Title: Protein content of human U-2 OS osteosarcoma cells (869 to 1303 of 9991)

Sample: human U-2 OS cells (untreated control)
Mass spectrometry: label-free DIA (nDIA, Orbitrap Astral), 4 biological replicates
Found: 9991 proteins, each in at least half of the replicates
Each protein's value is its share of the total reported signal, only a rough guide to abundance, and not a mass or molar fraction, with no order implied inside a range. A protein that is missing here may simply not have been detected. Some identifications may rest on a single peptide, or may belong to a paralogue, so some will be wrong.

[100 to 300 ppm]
ABCE1 [P61221]
ACAA2 [P42765]
ACADM [P11310]
ACO1 [P21399]
ACOT13 [Q9NPJ3]
ACTL6A [O96019]
ACTL6B [O94805]
ADK [P55263]
AGPS [O00116]
AHNAK2 [Q8IVF2]
AIFM1 [O95831]
AKR1A1 [P14550]
ALCAM [Q13740]
ALDH1B1 [P30837]
ALDH2 [P05091]
ANP32E [Q9BTT0]
ANXA13 [P27216]
ANXA7 [P20073]
AP1G1 [O43747]
AP2B1 [P63010]
AP3B1 [O00203]
APEH [P13798]
API5 [Q9BZZ5]
ARF5 [P84085]
ARF6 [P62330]
ARHGAP1 [Q07960]
ARPC1B [O15143]
ARPC3 [O15145]
ARPC5 [O15511]
ATF1 [P18846]
ATL3 [Q6DD88]
ATOX1 [O00244]
ATP1B1 [P05026]
ATP1B3 [P54709]
ATP2A2 [P16615]
ATP5F1D [P30049]
ATP5PF [P18859]
ATP6V1A [P38606]
ATP6V1G1 [O75348]
ATP6V1G2 [O95670]
BAG2 [O95816]
BAG3 [O95817]
BAG6 [P46379]
BAX [Q07812]
BCAT1 [P54687]
BCCIP [Q9P287]
BPNT2 [Q9NX62]
BRIX1 [Q8TDN6]
BTF3L4 [Q96K17]
BUB3 [O43684]
CAPG [P40121]
CAPZA2 [P47755]
CARHSP1 [Q9Y2V2]
CARS1 [P49589]
CAT [P04040]
CAV1 [Q03135]
CAVIN1 [Q6NZI2]
CD59 [P13987]
CD9 [P21926]
CDC5L [Q99459]
CDK2 [P24941]
CFAP46 [Q8IYW2]
CHLSN [Q9BRJ6]
CHORDC1 [Q9UHD1]
CIRBP [Q14011]
CISD2 [Q8N5K1]
CKAP5 [Q14008]
CLNS1A [P54105]
CMPK1 [P30085]
CNP [P09543]
COLGALT1 [Q8NBJ5]
COPE [O14579]
COPG1 [Q9Y678]
COPS4 [Q9BT78]
COPS6 [Q7L5N1]
COPZ1 [P61923]
CORO1B [Q9BR76]
COX6C [P09669]
CPNE3 [O75131]
CPNE5 [Q9HCH3]
CPSF7 [Q8N684]
CRIP2 [P52943]
CRKL [P46109]
CSDE1 [O75534]
CSTF2 [P33240]
CTBP2 [P56545]
CTNNB1 [P35222]
CTNND1 [O60716]
CTPS1 [P17812]
CTSC [P53634]
CUL4A [Q13619]
CUTA [O60888]
CYFIP1 [Q7L576]
DBNL [Q9UJU6]
DDAH2 [O95865]
DDX18 [Q9NVP1]
DDX19A [Q9NUU7]
DDX27 [Q96GQ7]
DDX42 [Q86XP3]
DIABLO [Q9NR28]
DKC1 [O60832]
DNAJA2 [O60884]
DNAJC7 [Q99615]
DNAJC9 [Q8WXX5]
DNASE2 [O00115]
DNM2 [P50570]
DNM3 [Q9UQ16]
DNPEP [Q9ULA0]
DPM1 [O60762]
DPM3 [Q9P2X0]
DPP3 [Q9NY33]
DYNC1I2 [Q13409]
DYNC1LI1 [Q9Y6G9]
DYNLRB1 [Q9NP97]
ECH1 [Q13011]
EHD1 [Q9H4M9]
EHD3 [Q9NZN3]
EHD4 [Q9H223]
EIF1 [P41567]
EIF2A [Q9BY44]
EIF2B1 [Q14232]
EIF2S2 [P20042]
EIF3D [O15371]
EIF3M [Q7L2H7]
EIF4G2 [P78344]
EML4 [Q9HC35]
EPB41L2 [O43491]
EPHA7 [Q15375]
EPHX1 [P07099]
ERP44 [Q9BS26]
ETHE1 [O95571]
EZHIP [Q86X51]
FAH [P16930]
FAM98B [Q52LJ0]
FDXR [P22570]
FKBP10 [Q96AY3]
FKBP2 [P26885]
FXR1 [P51114]
FXR2 [P51116]
GALK1 [P51570]
GCN1 [Q92616]
GDI1 [P31150]
GFPT1 [Q06210]
GFUS [Q13630]
GGCT [O75223]
GGH [Q92820]
GLUD1 [P00367]
GMFB [P60983]
GNAS [Q5JWF2]
GNG12 [Q9UBI6]
GNPNAT1 [Q96EK6]
GOT1 [P17174]
GPC1 [P35052]
GPD2 [P43304]
GPS1 [Q13098]
GRPEL1 [Q9HAV7]
GSPT1 [P15170]
GSPT2 [Q8IYD1]
GSR [P00390]
GTF2I [P78347]
HACD3 [Q9P035]
HADH [Q16836]
HCFC1 [P51610]
HDGFL2 [Q7Z4V5]
HINT1 [P49773]
HINT2 [Q9BX68]
HK1 [P19367]
HMGCS1 [Q01581]
HMGN1 [P05114]
HNRNPUL1 [Q9BUJ2]
HP1BP3 [Q5SSJ5]
HPRT1 [P00492]
HSPA4L [O95757]
IDE [P14735]
IDH3A [P50213]
IDI1 [Q13907]
IGF2BP2 [Q9Y6M1]
IMPA1 [P29218]
IMUP [Q9GZP8]
IPO4 [Q8TEX9]
IPO9 [Q96P70]
ITGA3 [P26006]
KLC2 [Q9H0B6]
KTN1 [Q86UP2]
LAMP2 [P13473]
LANCL1 [O43813]
LARP1 [Q6PKG0]
LCP1 [P13796]
LGALS3 [P17931]
LIMA1 [Q9UHB6]
LMAN1 [P49257]
LSM2 [Q9Y333]
LSM6 [P62312]
LTA4H [P09960]
LUC7L [Q9NQ29]
MAD2L1 [Q13257]
MAP1LC3B2/MAP1LC3B [A6NCE7]
MAPK8IP3 [Q9UPT6]
MAT2B [Q9NZL9]
MCTS1 [Q9ULC4]
ME2 [P23368]
MLEC [Q14165]
MOB1B [Q7L9L4]
MOGS [Q13724]
MPST [P25325]
MRPL22 [Q9NWU5]
MRPS23 [Q9Y3D9]
MRTO4 [Q9UKD2]
MSH2 [P43246]
MSH6 [P52701]
MTA2 [O94776]
MTHFD1L [Q6UB35]
MTPN [P58546]
MTREX [P42285]
MVP [Q14764]
MYBBP1A [Q9BQG0]
MYOF [Q9NZM1]
N4BP1 [O75113]
NAGK [Q9UJ70]
NAMPT [P43490]
NAPA [P54920]
NAT10 [Q9H0A0]
NAXE [Q8NCW5]
NCAPG [Q9BPX3]
NCAPH [Q15003]
NCBP1 [Q09161]
NCSTN [Q92542]
NDRG3 [Q9UGV2]
NDUFA4 [O00483]
NDUFA5 [Q16718]
NDUFB10 [O96000]
NDUFB11 [Q9NX14]
NDUFS1 [P28331]
NDUFS5 [O43920]
NDUFS8 [O00217]
NDUFV2 [P19404]
NELFB [Q8WX92]
NENF [Q9UMX5]
NES [P48681]
NHERF1 [O14745]
NLN [Q9BYT8]
NNMT [P40261]
NOL7 [Q9UMY1]
NOP2 [P46087]
NOP56 [O00567]
NOP58 [Q9Y2X3]
NPLOC4 [Q8TAT6]
NPM3 [O75607]
NRDC [O43847]
NSDHL [Q15738]
NSF [P46459]
NSFL1C [Q9UNZ2]
NSUN2 [Q08J23]
NUMA1 [Q14980]
NUP107 [P57740]
OCIAD2 [Q56VL3]
OXSR1 [O95747]
PACSIN2 [Q9UNF0]
PAFAH1B1 [P43034]
PAFAH1B3 [Q15102]
PAK2 [Q13177]
PALLD [Q8WX93]
PAPSS1 [O43252]
PBK [Q96KB5]
PDCD10 [Q9BUL8]
PDLIM4 [P50479]
PDLIM7 [Q9NR12]
PEA15 [Q15121]
PFAS [O15067]
PFKM [P08237]
PGAM5 [Q96HS1]
PGM1 [P36871]
PI4KA [P42356]
PLOD1 [Q02809]
PLOD2 [O00469]
PMPCA [Q10713]
PMPCB [O75439]
PNN [Q9H307]
PNP [P00491]
PNPT1 [Q8TCS8]
POLR2E [P19388]
POR [P16435]
PPAT [Q06203]
PPID [Q08752]
PPP1CC [P36873]
PPP1R7 [Q15435]
PPP2R2A [P63151]
PPP3CA [Q08209]
PPP5C [P53041]
PQBP1 [O60828]
PRAF2 [O60831]
PRMT8 [Q9NR22]
PROCR [Q9UNN8]
PRPF40A [O75400]
PRPF8 [Q6P2Q9]
PRPS2 [P11908]
PRRC1 [Q96M27]
PRRC2C [Q9Y520]
PSIP1 [O75475]
PSMB4 [P28070]
PSMD12 [O00232]
PSMD13 [Q9UNM6]
PSMD5 [Q16401]
PSMD6 [Q15008]
PSMG1 [O95456]
PTPA [Q15257]
PTPN1 [P18031]
PTRHD1 [Q6GMV3]
RAB10 [P61026]
RAB14 [P61106]
RAB35 [Q15286]
RAB3D [O95716]
RAB5B [P61020]
RANGAP1 [P46060]
RBM25 [P49756]
RBM39 [Q14498]
RBP1 [P09455]
RBX1 [P62877]
RCC1 [P18754]
RCN2 [Q14257]
RECQL [P46063]
REEP5 [Q00765]
REXO2 [Q9Y3B8]
RFC2 [P35250]
RFC4 [P35249]
RFC5 [P40937]
RNPEP [Q9H4A4]
RPA3 [P35244]
RPL37A [P61513]
RRBP1 [Q9P2E9]
RRM1 [P23921]
RRM2 [P31350]
RSU1 [Q15404]
RTN3 [O95197]
S100A16 [Q96FQ6]
SARNP [P82979]
SCP2 [P22307]
SDHA [P31040]
SDHB [P21912]
SEC23A [Q15436]
SEC24C [P53992]
SEPTIN10 [Q9P0V9]
SERPINB6 [P35237]
SF1 [Q15637]
SF3A1 [Q15459]
SKP1 [P63208]
SLC25A1 [P53007]
SLC25A10 [Q9UBX3]
SLC25A13 [Q9UJS0]
SLC35B2 [Q8TB61]
SLC7A5 [Q01650]
SLIRP [Q9GZT3]
SLTM [Q9NWH9]
SMARCA5 [O60264]
SMARCC1 [Q92922]
SMC4 [Q9NTJ3]
SMU1 [Q2TAY7]
SNRNP200 [O75643]
SNRPE [P62304]
SNRPF [P62306]
SNRPGP15 [A8MWD9]
SNU13 [P55769]
SNW1 [Q13573]
SNX1 [Q13596]
SORD [Q00796]
SPC24 [Q8NBT2]
SPCS2 [Q15005]
SPR [P35270]
SPTBN2 [O15020]
SRP54 [P61011]
SRP68 [Q9UHB9]
SRP9 [P49458]
SRPRB [Q9Y5M8]
SRRM1 [Q8IYB3]
SRRT [Q9BXP5]
SSBP1 [Q04837]
STAT1 [P42224]
STRAP [Q9Y3F4]
STT3A [P46977]
SUMO1 [P63165]
SUPT16H [Q9Y5B9]
SURF4 [O15260]
SYNE1 [Q8NF91]
TBCB [Q99426]
TECR [Q9NZ01]
TFAM [Q00059]
THRAP3 [Q9Y2W1]
TIA1 [P31483]
TIMM13 [Q9Y5L4]
TIMM44 [O43615]
TIMM50 [Q3ZCQ8]
TMA7B [A0A024R1R8]
TMED7 [Q9Y3B3]
TMEM43 [Q9BTV4]
TMOD3 [Q9NYL9]
TMSB15B [A0A087X1C1]
TNKS1BP1 [Q9C0C2]
TNPO2 [O14787]
TOMM20 [Q15388]
TOMM34 [Q15785]
TOP1MT [Q969P6]
TOP2B [Q02880]
TP53I3 [Q53FA7]
TPD52 [P55327]
TPD52L2 [O43399]
TPR [P12270]
TRA2A [Q13595]
TRIP13 [Q15645]
TUBA1C [Q9BQE3]
TXLNA [P40222]
TXNDC12 [O95881]
TXNDC17 [Q9BRA2]
TXNRD1 [Q16881]
UAP1 [Q16222]
UBA2 [Q9UBT2]
UBAP2L [Q14157]
UBE2D3 [P61077]
UBE2M [P61081]
UBL5 [Q9BZL1]
UBQLN4 [Q9NRR5]
UBXN1 [Q04323]
UFD1 [Q92890]
UFM1 [P61960]
UMPS [P11172]
UQCRB [P14927]
UQCRQ [O14949]
USO1 [O60763]
USP10 [Q14694]
VBP1 [P61758]
WBP11 [Q9Y2W2]
XPNPEP1 [Q9NQW7]
XPO5 [Q9HAV4]
XRCC1 [P18887]
XRN2 [Q9H0D6]
YES1 [P07947]